# Rattus norvegicus RGD1311744 (Similar to RIKEN cDNA 5830475I06) [D4A1U8]

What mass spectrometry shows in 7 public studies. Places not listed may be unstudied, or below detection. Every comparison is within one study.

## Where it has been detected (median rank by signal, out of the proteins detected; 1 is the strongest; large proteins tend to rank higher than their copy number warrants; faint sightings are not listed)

neurointermediate lobe of pituitary [no. 660 of 7400 (2 studies, 410 to 920)]
PC12 cells [no. 1400 of 3600 (1 study)]
left atrium [no. 2200 of 5600 (1 study)]
right atrium [no. 2400 of 5700 (1 study)]
cardiomyocytes [no. 2800 of 5500 (1 study)]

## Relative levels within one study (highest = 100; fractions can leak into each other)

left atrium 100, right atrium 76, right ventricle 3, left ventricle 2
microvascular fragment spheroids 100, tumor cell spheroids 83, angiotumoroids 38

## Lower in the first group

angiotumoroid (tumor cells plus microvascular fragments) vs tumor cell spheroid [angiotumoroids of primary rat breast tumor cells co-cultured with adipose-derived microvascular fragments in low-attachment culture vs spheroids of primary rat breast tumor cells grown in low-attachment culture]: 2.2× (n=4)
angiotumoroid (tumor cells plus microvascular fragments) vs microvascular fragment spheroid [angiotumoroids of primary rat breast tumor cells co-cultured with adipose-derived microvascular fragments in low-attachment culture vs spheroids of rat adipose-derived microvascular fragments grown in low-attachment culture]: 2.6× (n=4)
3D spheroid culture vs 2D monolayer culture [primary cells from DMBA-induced mammary tumours of female Wistar rats, expanded in culture]: 2× (n=5)

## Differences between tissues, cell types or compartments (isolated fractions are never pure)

left atrium vs left ventricle [heart tissue of rats]: 26× higher (n=3)
right atrium vs right ventricle [heart tissue of rats]: 23× higher (n=3)